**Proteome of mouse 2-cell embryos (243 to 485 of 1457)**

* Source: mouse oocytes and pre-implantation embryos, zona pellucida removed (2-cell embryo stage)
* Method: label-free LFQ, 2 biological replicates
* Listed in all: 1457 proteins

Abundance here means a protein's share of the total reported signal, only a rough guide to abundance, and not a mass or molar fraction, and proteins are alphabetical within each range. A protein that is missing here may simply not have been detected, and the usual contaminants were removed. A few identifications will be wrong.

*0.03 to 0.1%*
Symbol,Protein id,Protein
Atp2a2,O55143,Sarcoplasmic/endoplasmic reticulum calcium ATPase 2
Atp5po,Q9DB20,"ATP synthase peripheral stalk subunit OSCP, mitochondrial"
Carhsp1,Q9CR86,Calcium-regulated heat stable protein 1
Cdk1,P11440,Cyclin-dependent kinase 1
Cops2,P61202,COP9 signalosome complex subunit 2
Cops3,O88543,COP9 signalosome complex subunit 3
Cyb5r3,Q9DCN2,NADH-cytochrome b5 reductase 3
Ddt,O35215,D-dopachrome decarboxylase
Dlat,Q8BMF4,"Dihydrolipoyllysine-residue acetyltransferase component of pyruvate dehydrogenase complex, mitochondrial"
Echs1,Q8BH95,"Enoyl-CoA hydratase, mitochondrial"
Eef1d,P57776,Elongation factor 1-delta
Fahd2a,Q3TC72,"Oxaloacetate tautomerase Fahd2a, mitochondrial"
Gatd3,Q9D172,"Glutamine amidotransferase-like class 1 domain-containing protein 3, mitochondrial"
Gps1,Q99LD4,COP9 signalosome complex subunit 1
Gstt2,Q61133,Glutathione S-transferase theta-2
Hadha,Q8BMS1,"Trifunctional enzyme subunit alpha, mitochondrial"
Hsd17b10,O08756,3-hydroxyacyl-CoA dehydrogenase type-2
Hsd17b4,P51660,Peroxisomal multifunctional enzyme type 2
Impdh2,P24547,Inosine-5'-monophosphate dehydrogenase 2
Mif,P34884,Macrophage migration inhibitory factor
Mthfd1,Q922D8,"C-1-tetrahydrofolate synthase, cytoplasmic"
Nsfl1c,Q9CZ44,NSFL1 cofactor p47
Nutf2,P61971,Nuclear transport factor 2
Pafah1b3,Q61205,Platelet-activating factor acetylhydrolase IB subunit alpha1
Pcbp1,P60335,Poly(rC)-binding protein 1
Polr2g,P62488,DNA-directed RNA polymerase II subunit RPB7
Ppp2r1a,Q76MZ3,Serine/threonine-protein phosphatase 2A 65 kDa regulatory subunit A alpha isoform
Rab3gap1,Q80UJ7,Rab3 GTPase-activating protein catalytic subunit
Rab3gap2,Q8BMG7,Rab3 GTPase-activating protein non-catalytic subunit
Rab4a,P56371,Ras-related protein Rab-4A
Rab5c,P35278,Ras-related protein Rab-5C
Rac1/Rac2/Rac3,P63001,Ras-related C3 botulinum toxin substrate 1
Rars1,Q9D0I9,"Arginine--tRNA ligase, cytoplasmic"
Slc25a31,Q3V132,ADP/ATP translocase 4
Tacc3,Q9JJ11,Transforming acidic coiled-coil-containing protein 3
Tcl1a,P56280,T-cell leukemia/lymphoma protein 1A
Tpmt,O55060,Thiopurine S-methyltransferase
Txnrd1,Q9JMH6,"Thioredoxin reductase 1, cytoplasmic"
Upp1,P52624,Uridine phosphorylase 1
Uqcrc2,Q9DB77,"Cytochrome b-c1 complex subunit 2, mitochondrial"
Vdac2,Q60930,Non-selective voltage-gated ion channel VDAC2

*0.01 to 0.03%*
Gene name,Accession,Description
Aco1,P28271,Cytoplasmic aconitate hydratase
Acp1,Q9D358,Low molecular weight phosphotyrosine protein phosphatase
Acsl1,P41216,Long-chain-fatty-acid--CoA ligase 1
Actr3,Q99JY9,Actin-related protein 3
Ada,P03958,Adenosine deaminase
Adh5,P28474,Alcohol dehydrogenase class-3
Adk,P55264,Adenosine kinase
Adprh,P54923,ADP-ribosylhydrolase ARH1
Afg3l2,Q8JZQ2,Mitochondrial inner membrane m-AAA protease component AFG3L2
Ahcy,P50247,Adenosylhomocysteinase
Aifm1,Q9Z0X1,"Apoptosis-inducing factor 1, mitochondrial"
Ak2,Q9WTP6,"Adenylate kinase 2, mitochondrial"
Akap12,Q9WTQ5,A-kinase anchor protein 12
Aldh4a1,Q8CHT0,"Delta-1-pyrroline-5-carboxylate dehydrogenase, mitochondrial"
Apoo,Q9DCZ4,MICOS complex subunit Mic26
Arcn1,Q5XJY5,Coatomer subunit delta
Arf5,P84084,ADP-ribosylation factor 5
Armc10,Q9D0L7,Armadillo repeat-containing protein 10
Arpc2,Q9CVB6,Actin-related protein 2/3 complex subunit 2
Atg16l1,Q8C0J2,Autophagy-related protein 16-1
Atg5,Q99J83,Autophagy protein 5
Atl1,Q8BH66,Atlastin-1
Atp5f1c,Q91VR2,"ATP synthase F(1) complex subunit gamma, mitochondrial"
Atp5pb,Q9CQQ7,"ATP synthase peripheral stalk subunit b, mitochondrial"
Atp6v0d1,P51863,V-type proton ATPase subunit d 1
Atp6v1b2,P62814,"V-type proton ATPase subunit B, brain isoform"
Atp6v1g1,Q9CR51,V-type proton ATPase subunit G 1
Cap1,P40124,Adenylyl cyclase-associated protein 1
Capza2,P47754,F-actin-capping protein subunit alpha-2
Ccdc6,D3YZP9,Coiled-coil domain-containing protein 6
Cdc42,P60766,Cell division control protein 42 homolog
Cdk5,P49615,Cyclin-dependent kinase 5
Cdo1,P60334,Cysteine dioxygenase type 1
Chchd2,Q9D1L0,Coiled-coil-helix-coiled-coil-helix domain-containing protein 2
Chchd3,Q9CRB9,MICOS complex subunit Mic19
Ckap5,A2AGT5,Cytoskeleton-associated protein 5
Clic4,Q9QYB1,Chloride intracellular channel protein 4
Cnbp,P53996,CCHC-type zinc finger nucleic acid binding protein
Copg1,Q9QZE5,Coatomer subunit gamma-1
Cops5,O35864,COP9 signalosome complex subunit 5
Cops6,O88545,COP9 signalosome complex subunit 6
Cops8,Q8VBV7,COP9 signalosome complex subunit 8
Copz1,P61924,Coatomer subunit zeta-1
Coro1c,Q9WUM4,Coronin-1C
Cox5a,P12787,"Cytochrome c oxidase subunit 5A, mitochondrial"
Cpt2,P52825,"Carnitine O-palmitoyltransferase 2, mitochondrial"
Crym,O54983,Ketimine reductase mu-crystallin
Cse1l,Q9ERK4,Exportin-2
Ctps1,P70698,CTP synthase 1
Cyb5a,P56395,Cytochrome b5
Daglb,Q91WC9,Diacylglycerol lipase-beta
Ddost,O54734,Dolichyl-diphosphooligosaccharide--protein glycosyltransferase 48 kDa subunit
Diaph1,O08808,Protein diaphanous homolog 1
Dlst,Q9D2G2,"Dihydrolipoyllysine-residue succinyltransferase component of 2-oxoglutarate dehydrogenase complex, mitochondrial"
Dnaja1,P63037,DnaJ homolog subfamily A member 1
Dnaja4,Q9JMC3,DnaJ homolog subfamily A member 4
Dnajc7,Q9QYI3,DnaJ homolog subfamily C member 7
Edc4,Q3UJB9,Enhancer of mRNA-decapping protein 4
Eif2s1,Q6ZWX6,Eukaryotic translation initiation factor 2 subunit 1
Eif2s3x/Eif2s3y,Q9Z0N1,"Eukaryotic translation initiation factor 2 subunit 3, X-linked"
Eif4e3,Q9DBB5,Eukaryotic translation initiation factor 4E type 3
Eprs1,Q8CGC7,Bifunctional glutamate/proline--tRNA ligase
Erp29,P57759,Endoplasmic reticulum resident protein 29
Etfb,Q9DCW4,Electron transfer flavoprotein subunit beta
Ethe1,Q9DCM0,"Persulfide dioxygenase ETHE1, mitochondrial"
Fam151a,Q8QZW3,Protein FAM151A
Fbp1,Q9QXD6,"Fructose-1,6-bisphosphatase 1"
Fh,P97807,"Fumarate hydratase, mitochondrial"
Fkbp2,P45878,Peptidyl-prolyl cis-trans isomerase FKBP2
Fkbp4,P30416,Peptidyl-prolyl cis-trans isomerase FKBP4
Galm,Q8K157,Galactose mutarotase
Ganab,Q8BHN3,Neutral alpha-glucosidase AB
Gars1,Q9CZD3,Glycine--tRNA ligase
Gbe1,Q9D6Y9,"1,4-alpha-glucan-branching enzyme"
Get3,O54984,ATPase GET3
Glmn,Q8BZM1,Glomulin
Glrx3,Q9CQM9,Glutaredoxin-3
Glrx5,Q80Y14,"Glutaredoxin-related protein 5, mitochondrial"
Grhpr,Q91Z53,Glyoxylate reductase/hydroxypyruvate reductase
Gys1,Q9Z1E4,"Glycogen [starch] synthase, muscle"
Hadhb,Q99JY0,"Trifunctional enzyme subunit beta, mitochondrial"
Hint1,P70349,Adenosine 5'-monophosphoramidase HINT1
Hnrnpa2b1,O88569,Heterogeneous nuclear ribonucleoproteins A2/B1
Hspa4l,P48722,Heat shock 70 kDa protein 4L
Iars1,Q8BU30,"Isoleucine--tRNA ligase, cytoplasmic"
Idh1,O88844,Isocitrate dehydrogenase [NADP] cytoplasmic
Ipo8,Q7TMY7,Importin-8
Isyna1,Q9JHU9,Inositol-3-phosphate synthase 1
Itsn2,Q9Z0R6,Intersectin-2
Lrrc47,Q505F5,Leucine-rich repeat-containing protein 47
Map4,P27546,Microtubule-associated protein 4
Mapre2,Q8R001,Microtubule-associated protein RP/EB family member 2
Mat2b,Q99LB6,Methionine adenosyltransferase 2 subunit beta
Mms19,Q9D071,MMS19 nucleotide excision repair protein homolog
Mtap,Q9CQ65,S-methyl-5'-thioadenosine phosphorylase
Mtco2,P00405,Cytochrome c oxidase subunit 2
Myl12b/Myl9,Q3THE2,Myosin regulatory light chain 12B
Myo5b,P21271,Unconventional myosin-Vb
Naa50,Q6PGB6,N-alpha-acetyltransferase 50
Naca,Q60817,Nascent polypeptide-associated complex subunit alpha
Nasp,Q99MD9,Nuclear autoantigenic sperm protein
Naxe,Q8K4Z3,NAD(P)H-hydrate epimerase
Nceh1,Q8BLF1,Neutral cholesterol ester hydrolase 1
Ncl,P09405,Nucleolin
Ndufa4,Q62425,Cytochrome c oxidase subunit NDUFA4
Nexn,Q7TPW1,Nexilin
Nipsnap1,O55125,Protein NipSnap homolog 1
Nlrp4e,Q66X19,"NACHT, LRR and PYD domains-containing protein 4E"
Oog1,E9Q5G7,Oogenesin-1
Pabpc1,P29341,Polyadenylate-binding protein 1
Pacsin2,Q9WVE8,Protein kinase C and casein kinase substrate in neurons protein 2
Pafah1b1,P63005,Platelet-activating factor acetylhydrolase IB subunit beta
Pc,Q05920,"Pyruvate carboxylase, mitochondrial"
Pdhb,Q9D051,"Pyruvate dehydrogenase E1 component subunit beta, mitochondrial"
Pdzk1,Q9JIL4,Na(+)/H(+) exchange regulatory cofactor NHE-RF3
Pfdn1,Q9CWM4,Prefoldin subunit 1
Pfdn2,O70591,Prefoldin subunit 2
Pgam1,Q9DBJ1,Phosphoglycerate mutase 1
Pitrm1,Q8K411,"Presequence protease, mitochondrial"
Ppa1,Q9D819,Inorganic pyrophosphatase
Ppp1ca,P62137,Serine/threonine-protein phosphatase PP1-alpha catalytic subunit
Ppp1r7,Q3UM45,Protein phosphatase 1 regulatory subunit 7
Prdx3,P20108,"Thioredoxin-dependent peroxide reductase, mitochondrial"
Prune1,Q8BIW1,Exopolyphosphatase PRUNE1
Psma3,O70435,Proteasome subunit alpha type-3
Psma4,Q9R1P0,Proteasome subunit alpha type-4
Psma5,Q9Z2U1,Proteasome subunit alpha type-5
Psma6,Q9QUM9,Proteasome subunit alpha type-6
Psma7,Q9Z2U0,Proteasome subunit alpha type-7
Psmb1,O09061,Proteasome subunit beta type-1
Psmb3,Q9R1P1,Proteasome subunit beta type-3
Psmb5,O55234,Proteasome subunit beta type-5
Psmb6,Q60692,Proteasome subunit beta type-6
Psmd2,Q8VDM4,26S proteasome non-ATPase regulatory subunit 2
Pycr3,Q9DCC4,Pyrroline-5-carboxylate reductase 3
Qars1,Q8BML9,Glutamine--tRNA ligase
Qdpr,Q8BVI4,Dihydropteridine reductase
Rab1b,Q9D1G1,Ras-related protein Rab-1B
Rack1,P68040,Small ribosomal subunit protein RACK1
Rad23b,P54728,UV excision repair protein RAD23 homolog B
Ranbp1,P34022,Ran-specific GTPase-activating protein
Rap1b,Q99JI6,Ras-related protein Rap-1b
Rbbp7,Q60973,Histone-binding protein RBBP7
Rbx1,P62878,E3 ubiquitin-protein ligase RBX1
Reep5,Q60870,Receptor expression-enhancing protein 5
Rgn,Q64374,Regucalcin
Rhoa/Rhoc,Q9QUI0,Transforming protein RhoA
Rhot1,Q8BG51,Mitochondrial Rho GTPase 1
Rpl12,P35979,Large ribosomal subunit protein uL11
Rpl30,P62889,Large ribosomal subunit protein eL30
Rplp0,P14869,Large ribosomal subunit protein uL10
Rpn1,Q91YQ5,Dolichyl-diphosphooligosaccharide--protein glycosyltransferase subunit 1
Rpn2,Q9DBG6,Dolichyl-diphosphooligosaccharide--protein glycosyltransferase subunit 2
Rps15a,P62245,Small ribosomal subunit protein uS8
Rps16,P14131,Small ribosomal subunit protein uS9
Rps19,Q9CZX8,Small ribosomal subunit protein eS19
Rps3,P62908,Small ribosomal subunit protein uS3
Rps4x,P62702,Small ribosomal subunit protein eS4
Rps8,P62242,Small ribosomal subunit protein eS8
Rpsa,P14206,Small ribosomal subunit protein uS2
Sdha,Q8K2B3,"Succinate dehydrogenase [ubiquinone] flavoprotein subunit, mitochondrial"
Sec22b,O08547,Vesicle-trafficking protein SEC22b
Slc25a15,Q9WVD5,Mitochondrial ornithine transporter 1
Slc25a4,P48962,ADP/ATP translocase 1
Snx12,O70493,Sorting nexin-12
Spr,Q64105,Sepiapterin reductase
Srm,Q64674,Spermidine synthase
Stoml2,Q99JB2,"Stomatin-like protein 2, mitochondrial"
Strn,O55106,Striatin
Sub1,P11031,Activated RNA polymerase II transcriptional coactivator p15
Sypl1,O09117,Synaptophysin-like protein 1
Tbca,P48428,Tubulin-specific chaperone A
Tfam,P40630,"Transcription factor A, mitochondrial"
Tigar,Q8BZA9,"Fructose-2,6-bisphosphatase TIGAR"
Tlr13,Q6R5N8,Toll-like receptor 13
Tmed10,Q9D1D4,Transmembrane emp24 domain-containing protein 10
Tmed9,Q99KF1,Transmembrane emp24 domain-containing protein 9
Tpd52,Q62393,Tumor protein D52
Trim28,Q62318,Transcription intermediary factor 1-beta
Ttc9c,Q810A3,Tetratricopeptide repeat protein 9C
Tubb3,Q9ERD7,Tubulin beta-3 chain
Tufm,Q8BFR5,"Elongation factor Tu, mitochondrial"
Txndc5,Q91W90,Thioredoxin domain-containing protein 5
Ube2g1,P62254,Ubiquitin-conjugating enzyme E2 G1
Ube2n,P61089,Ubiquitin-conjugating enzyme E2 N
Ube2s,Q921J4,Ubiquitin-conjugating enzyme E2 S
Ubqln1,Q8R317,Ubiquilin-1
Ubr4,A2AN08,E3 ubiquitin-protein ligase UBR4
Uqcrc1,Q9CZ13,"Cytochrome b-c1 complex subunit 1, mitochondrial"
Uso1,Q9Z1Z0,General vesicular transport factor p115
Usp15,Q8R5H1,Ubiquitin carboxyl-terminal hydrolase 15
Usp28,Q5I043,Ubiquitin carboxyl-terminal hydrolase 28
Usp5,P56399,Ubiquitin carboxyl-terminal hydrolase 5
Vamp3/Vamp2,P63024,Vesicle-associated membrane protein 3
Vat1,Q62465,Synaptic vesicle membrane protein VAT-1 homolog
Vbp1,P61759,Prefoldin subunit 3
Vdac1,Q60932,Non-selective voltage-gated ion channel VDAC1
Vma22,Q8VE99,Vacuolar ATPase assembly protein VMA22
Wdr82,Q8BFQ4,WD repeat-containing protein 82
Xpo1,Q6P5F9,Exportin-1
Xpo7,Q9EPK7,Exportin-7
Zp2,P20239,Zona pellucida sperm-binding protein 2